# Tumor necrosis factor receptor type 1-associated DEATH domain protein (TRADD), Equus caballus

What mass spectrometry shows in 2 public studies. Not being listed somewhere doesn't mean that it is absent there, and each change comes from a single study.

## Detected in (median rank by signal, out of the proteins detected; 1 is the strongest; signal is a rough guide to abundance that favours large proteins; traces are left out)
  myofibroblasts: #1800 of 3200 (1 study)
  common digital extensor tendon: #2400 of 3800 (1 study)
  superficial digital flexor tendon: #2600 of 4600 (1 study)
  deep digital flexor tendon: #2600 of 3900 (1 study)